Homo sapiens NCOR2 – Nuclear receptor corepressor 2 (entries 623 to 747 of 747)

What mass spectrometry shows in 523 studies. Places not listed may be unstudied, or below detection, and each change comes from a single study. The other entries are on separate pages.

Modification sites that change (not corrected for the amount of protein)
S2046 phosphorylation (Q9Y618): cisplatin for 24 h vs untreated, V5 control cells [human OVCAR5 ovarian cancer cells]: 2.9-fold higher (n=4)
S2046 phosphorylation (Q9Y618): cisplatin for 24 h vs untreated, V5-CT45 cells [human OVCAR5 ovarian cancer cells]: 2-fold higher (n=4)
S2046 phosphorylation (Q9Y618): LB-100 (4 µM, 12 h) vs untreated [human SW-480 colorectal adenocarcinoma cells]: 1.8-fold lower (n=4)
S2054 phosphorylation (Q9Y618): monkeypox virus infection (12 h) vs mock [human foreskin fibroblast HFF-1 cells]: 2-fold lower (n=5)
S2054 phosphorylation (Q9Y618): cisplatin for 24 h vs untreated, V5 control cells [human OVCAR5 ovarian cancer cells]: 2.3-fold higher (n=4)
S2054 phosphorylation (Q9Y618): cisplatin for 24 h vs untreated, V5-CT45 cells [human OVCAR5 ovarian cancer cells]: 2.3-fold higher (n=4)
S2054 phosphorylation (C9JFD3): kinase-dead DYRK1A(K188R)-SFB vs wild-type DYRK1A-SFB overexpression [human RPE-1 retinal pigment epithelial cells]: 1.3-fold lower (n=4)
S2054 phosphorylation (Q9Y618): 2 µM rosiglitazone vs solvent control [differentiated human SGBS adipocytes at day 12]: 1.6-fold higher (n=4)
S2054 phosphorylation (Q9Y618): LB-100 (4 µM, 12 h) vs untreated [human SW-480 colorectal adenocarcinoma cells]: 2-fold lower (n=4)
S2057 phosphorylation (Q9Y618): 10% serum (10 min) vs untreated [human DLD-1 cells]: 1.9-fold higher (n=4)
S2058 phosphorylation (Q9Y618): 10% serum (10 min) vs untreated [human cardiac myocytes (HCM) in culture]: 3.7-fold higher (n=4)
S2058 phosphorylation (Q9Y618): Salmonella infection (30 min) vs uninfected [human HCT116 cells]: 1.7-fold higher (n=3)
S2058 phosphorylation (Q9Y618): monkeypox virus infection (24 h) vs mock [human foreskin fibroblast HFF-1 cells]: quantified only in mock 24 h (n=5)
S2058 phosphorylation (Q9Y618): cisplatin for 24 h vs untreated, V5 control cells [human OVCAR5 ovarian cancer cells]: 2.7-fold higher (n=4)
S2058 phosphorylation (Q9Y618): cisplatin for 24 h vs untreated, V5-CT45 cells [human OVCAR5 ovarian cancer cells]: 2.7-fold higher (n=4)
S2077 phosphorylation (Q9Y618): 10% serum (10 min) vs untreated [human HaCaT cells]: 3.6-fold higher (n=4)
S215 phosphorylation (Q9Y618): cisplatin for 24 h vs untreated, V5 control cells [human OVCAR5 ovarian cancer cells]: quantified only in V5 cisplatin 24h (n=4)
S215 phosphorylation (Q9Y618): 2 µM rosiglitazone vs solvent control [differentiated human SGBS adipocytes at day 12]: 2.5-fold lower (n=4)
S215 phosphorylation (Q9Y618): differentiated adipocytes (solvent) vs preadipocytes [differentiated human SGBS adipocytes at day 12 vs human SGBS preadipocytes]: 1.6-fold higher (n=4)
S2194 phosphorylation (Q9Y618): 10% serum (10 min) vs untreated [human DLD-1 cells]: 7.1-fold lower (n=4)
S2194 phosphorylation (Q9Y618): LB-100 (4 µM, 12 h) vs untreated [human SW-480 colorectal adenocarcinoma cells]: 1.5-fold lower (n=4)
S2197 phosphorylation (Q9Y618): monkeypox virus infection (24 h) vs mock [human foreskin fibroblast HFF-1 cells]: 6.3-fold lower (n=5)
S2203 phosphorylation (Q9Y618): USP7 inhibitor (2 h) vs untreated [human retinal pigment epithelial cells]: 1.3-fold lower (n=3)
S2203 phosphorylation (Q9Y618): okadaic acid vs untreated [human retinal pigment epithelial cells]: 1.5-fold lower (n=3)
S2203 phosphorylation (Q9Y618): 4 days vs 0 min of differentiation [human pluripotent stem cells differentiating into cerebral organoids]: 1.3-fold lower (n=4)
S2203 phosphorylation (Q9Y618): 8 days vs 0 min of differentiation [human pluripotent stem cells differentiating into cerebral organoids]: 1.9-fold lower (n=4)
S2203 phosphorylation (Q9Y618): LB-100 (4 µM, 12 h) vs untreated [human SW-480 colorectal adenocarcinoma cells]: 2.6-fold lower (n=4)
S2223 phosphorylation (Q9Y618): 2 µM rosiglitazone vs solvent control [differentiated human SGBS adipocytes at day 12]: 2.9-fold lower (n=4)
S2223 phosphorylation (Q9Y618): differentiated adipocytes (solvent) vs preadipocytes [differentiated human SGBS adipocytes at day 12 vs human SGBS preadipocytes]: 3.5-fold higher (n=4)
S2223 phosphorylation (Q9Y618): 4 days vs 0 min of differentiation [human pluripotent stem cells differentiating into cerebral organoids]: 1.4-fold higher (n=4)
S2223 phosphorylation (Q9Y618): LB-100 (4 µM, 12 h) vs untreated [human SW-480 colorectal adenocarcinoma cells]: 1.8-fold lower (n=4)
S2256 phosphorylation (C9JFD3): kinase-dead DYRK1A(K188R)-SFB vs wild-type DYRK1A-SFB overexpression [human RPE-1 retinal pigment epithelial cells]: 1.5-fold lower (n=4)
S2258 phosphorylation (Q9Y618): monkeypox virus infection (24 h) vs mock [human foreskin fibroblast HFF-1 cells]: 2-fold lower (n=5)
S2258 phosphorylation (Q9Y618): 2 µM rosiglitazone vs solvent control [differentiated human SGBS adipocytes at day 12]: 2.2-fold higher (n=4)
S2258 phosphorylation (Q9Y618): differentiated adipocytes (solvent) vs preadipocytes [differentiated human SGBS adipocytes at day 12 vs human SGBS preadipocytes]: 3.7-fold lower (n=4)
S2258 phosphorylation (Q9Y618): 8 days vs 0 min of differentiation [human pluripotent stem cells differentiating into cerebral organoids]: 1.6-fold lower (n=4)
S2393 phosphorylation (Q9Y618): MRTX1257 (24 h) vs DMSO [human NCI-H358 lung cancer cells]: 1.6-fold lower (n=4)
S2393 phosphorylation (Q9Y618): cisplatin for 24 h vs untreated, V5-CT45 cells [human OVCAR5 ovarian cancer cells]: quantified only in CT45 untreated (n=4)
S2393 phosphorylation (Q9Y618): DYRK1B-SFB overexpression (doxycycline, 36 h) vs DYRK1B control line [human RPE1 epithelial cells]: 1.4-fold lower (n=2)
S2393 phosphorylation (C9JFD3): DYRK1A(WT)-SFB overexpression vs parental [human RPE-1 retinal pigment epithelial cells]: 1.6-fold lower (n=4)
S2393 phosphorylation (C9JFD3): kinase-dead DYRK1A(K188R)-SFB vs wild-type DYRK1A-SFB overexpression [human RPE-1 retinal pigment epithelial cells]: 1.7-fold higher (n=4)
S2393 phosphorylation (Q9Y618): MRTX1257 (24 h) vs DMSO [human SW837 colorectal cancer cells]: 1.4-fold lower (n=4)
S2413 phosphorylation (Q9Y618): long-term estrogen-deprived (LTED) vs parental, both serum-starved and unstimulated [human MCF7 breast cancer cells]: 3.4-fold lower (n=3)
S2413 phosphorylation (Q9Y618): 2 µM rosiglitazone vs solvent control [differentiated human SGBS adipocytes at day 12]: 1.9-fold higher (n=4)
S2426 phosphorylation (Q9Y618): 10% serum (10 min) vs untreated [human BT-474 cells]: 2.1-fold lower (n=4)
S2426 phosphorylation (Q9Y618): 10% serum (10 min) vs untreated [human ML-1 cells]: 2.1-fold higher (n=4)
S2453 phosphorylation (Q9Y618): 30 min anti-IgM stimulation vs unstimulated, both with DMSO solvent [human BL-2 Burkitt lymphoma cells]: 2.7-fold lower (n=2)
S2453 phosphorylation (Q9Y618): MRTX1257 (24 h) vs DMSO [human NCI-H358 lung cancer cells]: 1.4-fold higher (n=4)
S2511 and/or S2513 phosphorylation (Q9Y618): cisplatin for 24 h vs untreated, V5-CT45 cells [human OVCAR5 ovarian cancer cells]: 2.1-fold higher (n=4)
S54 phosphorylation (Q9Y618): 10% serum (10 min) vs untreated [human ML-1 cells]: 1.5-fold higher (n=4)
S54 phosphorylation (C9JFD3): DYRK1A(WT)-SFB overexpression vs parental [human RPE-1 retinal pigment epithelial cells]: 1.5-fold lower (n=4)
S54 phosphorylation (C9JFD3): kinase-dead DYRK1A(K188R)-SFB vs wild-type DYRK1A-SFB overexpression [human RPE-1 retinal pigment epithelial cells]: 1.4-fold higher (n=4)
S67 phosphorylation (Q9Y618): 10% serum (10 min) vs untreated [human BT-474 cells]: 9.6-fold higher (n=4)
S67 phosphorylation (Q9Y618): 10% serum (10 min) vs untreated [human cardiac myocytes (HCM) in culture]: 4.2-fold higher (n=4)
S67 phosphorylation (Q9Y618): 10% serum (10 min) vs untreated [human DLD-1 cells]: 17-fold higher (n=4)
S67 phosphorylation (Q9Y618): 10% serum (10 min) vs untreated [human HaCaT cells]: 23-fold higher (n=4)
S67 phosphorylation (Q9Y618): Salmonella infection (30 min) vs uninfected [human HCT116 cells]: 4.1-fold higher (n=3)
S67 phosphorylation (Q9Y618): Salmonella infection (2 h) vs uninfected [human HCT116 cells]: 2.2-fold higher (n=3)
S67 phosphorylation (Q9Y618): Salmonella infection for 2 h vs 30 min [human HCT116 cells]: 1.8-fold lower (n=3)
S67 phosphorylation (Q9Y618): 10% serum (10 min) vs untreated [human MIA PaCa-2 cells]: 2.7-fold higher (n=4)
S67 phosphorylation (Q9Y618): 10% serum (10 min) vs untreated [human ML-1 cells]: 4.1-fold higher (n=4)
S67 phosphorylation (Q9Y618): 18 nM carfilzomib (24 h) vs DMSO [human MM.1S multiple myeloma cells]: 7.8-fold higher (n=3)
S67 phosphorylation (Q9Y618): LB-100 (4 µM, 12 h) vs untreated [human SW-480 colorectal adenocarcinoma cells]: 2.1-fold higher (n=4)
S67 phosphorylation (Q9Y618): trametinib (1 µM, 2 h) vs DMSO [human WM239a melanoma cells stably expressing BRAF V600E]: 2.9-fold lower (n=4)
S922 phosphorylation (Q9Y618): MRTX1257 (24 h) vs DMSO [human NCI-H358 lung cancer cells]: 1.4-fold lower (n=4)
S922 phosphorylation (Q9Y618): USP7 inhibitor (2 h) vs untreated [human retinal pigment epithelial cells]: 1.5-fold lower (n=3)
S922 phosphorylation (Q9Y618): USP7 inhibitor (4 h) vs untreated [human retinal pigment epithelial cells]: 2.8-fold lower (n=2)
S922 phosphorylation (Q9Y618): DYRK1B-SFB overexpression (doxycycline, 36 h) vs DYRK1B control line [human RPE1 epithelial cells]: 1.9-fold lower (n=2)
S939 phosphorylation (Q9Y618): hypoxia and glucose deprivation vs normoxia and glucose-replete [human 5637 bladder cancer cells]: 2.1-fold lower (n=3)
S939 phosphorylation (C9JFD3): kinase-dead DYRK1A(K188R)-SFB vs wild-type DYRK1A-SFB overexpression [human RPE-1 retinal pigment epithelial cells]: 1.5-fold lower (n=4)
S939 phosphorylation (Q9Y618): 8 days vs 0 min of differentiation [human pluripotent stem cells differentiating into cerebral organoids]: 1.5-fold lower (n=4)
S939 phosphorylation (Q9Y618): LB-100 (4 µM, 12 h) vs untreated [human SW-480 colorectal adenocarcinoma cells]: 2-fold lower (n=4)
S939 and/or S943 phosphorylation (Q9Y618): differentiated adipocytes (solvent) vs preadipocytes [differentiated human SGBS adipocytes at day 12 vs human SGBS preadipocytes]: 4.1-fold lower (n=4)
S943 phosphorylation (Q9Y618): 10% serum (10 min) vs untreated [human BT-474 cells]: 2.8-fold higher (n=4)
S943 phosphorylation (Q9Y618): 10% serum (10 min) vs untreated [human DLD-1 cells]: 5.8-fold higher (n=4)
S956 phosphorylation (Q9Y618): CT45 siRNA vs control siRNA, untreated [human 59M ovarian cancer cells]: 1.7-fold lower (n=4)
S956 phosphorylation (Q9Y618): 10% serum (10 min) vs untreated [human cardiac myocytes (HCM) in culture]: 1.8-fold lower (n=4)
S956 phosphorylation (Q9Y618): MRTX1257 (24 h) vs DMSO [human NCI-H358 lung cancer cells]: 1.8-fold lower (n=4)
S956 phosphorylation (Q9Y618): Salmonella infection (30 min) vs uninfected [human HCT116 cells]: 1.8-fold lower (n=3)
S956 phosphorylation (Q9Y618): MRTX1257 (24 h) vs DMSO [human MIA PaCa-2 pancreatic cancer cells]: 1.3-fold lower (n=4)
S956 phosphorylation (C9JFD3): DYRK1A(WT)-SFB overexpression vs parental [human RPE-1 retinal pigment epithelial cells]: 2.6-fold lower (n=4)
S956 phosphorylation (C9JFD3): kinase-dead DYRK1A(K188R)-SFB vs wild-type DYRK1A-SFB overexpression [human RPE-1 retinal pigment epithelial cells]: 2.5-fold higher (n=4)
S956 phosphorylation (Q9Y618): differentiated adipocytes (solvent) vs preadipocytes [differentiated human SGBS adipocytes at day 12 vs human SGBS preadipocytes]: quantified only in preadipocytes (n=4)
S956 phosphorylation (Q9Y618): 8 days vs 0 min of differentiation [human pluripotent stem cells differentiating into cerebral organoids]: 1.9-fold lower (n=4)
S956 phosphorylation (Q9Y618): LB-100 (4 µM, 12 h) vs untreated [human SW-480 colorectal adenocarcinoma cells]: 1.5-fold lower (n=4)
S956 phosphorylation (Q9Y618): MRTX1257 (24 h) vs DMSO [human SW837 colorectal cancer cells]: 1.4-fold lower (n=4)
T1383 phosphorylation (Q9Y618): SCF (30 min) vs untreated [human skin-derived mast cells cultured from skin]: 2.5-fold lower (n=3)
T1383 phosphorylation (Q9Y618): SCF (30 min) vs untreated [human skin-derived mast cells cultured from foreskin tissue]: 2.5-fold lower (n=3)
T1383 phosphorylation (Q9Y618): LB-100 (4 µM, 12 h) vs untreated [human SW-480 colorectal adenocarcinoma cells]: 1.5-fold lower (n=4)
T1436 phosphorylation (Q9Y618): 10% serum (10 min) vs untreated [human cardiac myocytes (HCM) in culture]: 2.1-fold lower (n=4)
T1455 phosphorylation (Q9Y618): 10% serum (10 min) vs untreated [human DLD-1 cells]: 1.6-fold lower (n=4)
T1455 phosphorylation (Q9Y618): 10% serum (10 min) vs untreated [human HaCaT cells]: 1.6-fold lower (n=4)
T1455 phosphorylation (Q9Y618): 4 days vs 0 min of differentiation [human pluripotent stem cells differentiating into cerebral organoids]: 1.5-fold lower (n=4)
T1455 phosphorylation (Q9Y618): 8 days vs 0 min of differentiation [human pluripotent stem cells differentiating into cerebral organoids]: 1.8-fold lower (n=4)
T156 phosphorylation (Q9Y618): 10% serum (10 min) vs untreated [human DLD-1 cells]: 8-fold lower (n=4)
T156 phosphorylation (Q9Y618): 10 µM ALGERNON (72 h) vs untreated [human U251 glioblastoma cells]: 1.5-fold lower (n=4)
T1747 phosphorylation (Q9Y618): 10% serum (10 min) vs untreated [human DLD-1 cells]: 6-fold lower (n=4)
T1750 phosphorylation (Q9Y618): 10% serum (10 min) vs untreated [human ML-1 cells]: 9-fold higher (n=4)
T1891 phosphorylation (Q9Y618): bFGF (50 ng/ml, 5 min) vs PBS, both with DMSO pretreatment [human D425 medulloblastoma cells]: 1.6-fold higher (n=3)
T1891 phosphorylation (Q9Y618): bFGF (50 ng/ml, 5 min) vs PBS, both with Prostetin pretreatment [human D425 medulloblastoma cells]: 1.5-fold higher (n=3)
T1891 phosphorylation (Q9Y618): 10% serum (10 min) vs untreated [human MIA PaCa-2 cells]: 2.9-fold higher (n=4)
T1891 phosphorylation (Q9Y618): USP7 inhibitor (2 h) vs untreated [human retinal pigment epithelial cells]: 1.5-fold higher (n=3)
T1891 phosphorylation (Q9Y618): USP7 inhibitor (4 h) vs untreated [human retinal pigment epithelial cells]: 1.9-fold higher (n=2)
T1891 phosphorylation (Q9Y618): okadaic acid vs untreated [human retinal pigment epithelial cells]: 2-fold higher (n=3)
T2392 phosphorylation (Q9Y618): MRTX1257 (72 h) vs DMSO [human NCI-H358 lung cancer cells]: 1.5-fold higher (n=4)
T2392 phosphorylation (Q9Y618): 4 days vs 0 min of differentiation [human pluripotent stem cells differentiating into cerebral organoids]: 1.5-fold lower (n=4)
T2392 phosphorylation (Q9Y618): 8 days vs 0 min of differentiation [human pluripotent stem cells differentiating into cerebral organoids]: 2-fold lower (n=4)
T553 phosphorylation (Q9Y618): 4 days vs 0 min of differentiation [human pluripotent stem cells differentiating into cerebral organoids]: 2.2-fold lower (n=4)
T553 phosphorylation (Q9Y618): 8 days vs 0 min of differentiation [human pluripotent stem cells differentiating into cerebral organoids]: 2.1-fold lower (n=4)
T553 phosphorylation (Q9Y618): MRTX1257 (72 h) vs DMSO [human SW837 colorectal cancer cells]: 2.1-fold higher (n=4)
T553 and/or S554 phosphorylation (Q9Y618): okadaic acid vs untreated [human retinal pigment epithelial cells]: 1.5-fold lower (n=3)
T553 and/or S554 phosphorylation (Q9Y618): LB-100 (4 µM, 12 h) vs untreated [human SW-480 colorectal adenocarcinoma cells]: 1.7-fold lower (n=4)
T748 and/or S750 and/or S753 phosphorylation (Q9Y618): brigatinib (2.5 µM, 24 h) vs untreated [human OVCAR-8 ovarian cancer cells]: 1.5-fold lower (n=3)
T946 phosphorylation (Q9Y618): 10% serum (10 min) vs untreated [human cardiac myocytes (HCM) in culture]: 2.4-fold higher (n=4)
T946 phosphorylation (Q9Y618): 10% serum (10 min) vs untreated [human DLD-1 cells]: 1.9-fold higher (n=4)
T946 phosphorylation (Q9Y618): Salmonella infection (30 min) vs uninfected [human HCT116 cells]: 2.4-fold higher (n=3)
T946 phosphorylation (Q9Y618): Salmonella infection for 2 h vs 30 min [human HCT116 cells]: 2.5-fold lower (n=3)
T946 phosphorylation (Q9Y618): SCF (8 min) vs untreated [human skin-derived mast cells cultured from skin]: 2.8-fold higher (n=3)
T946 phosphorylation (Q9Y618): SCF (30 min) vs untreated [human skin-derived mast cells cultured from skin]: 2.8-fold higher (n=3)
T946 phosphorylation (Q9Y618): SCF (8 min) vs untreated [human skin-derived mast cells cultured from foreskin tissue]: 2.8-fold higher (n=3)
T946 phosphorylation (Q9Y618): SCF (30 min) vs untreated [human skin-derived mast cells cultured from foreskin tissue]: 2.8-fold higher (n=3)
T946 phosphorylation (Q9Y618): ionizing irradiation vs untreated, urea lysis [human U2OS osteosarcoma cells]: 1.6-fold lower (n=3)
Y2045 phosphorylation (Q9Y618): 10% serum (10 min) vs untreated [human DLD-1 cells]: 7.3-fold higher (n=4)
Y2161 phosphorylation (Q9Y618): 10% serum (10 min) vs untreated [human ML-1 cells]: 7-fold lower (n=4)
Y91 phosphorylation (Q9Y618): 10% serum (10 min) vs untreated [human ML-1 cells]: 5.8-fold lower (n=4)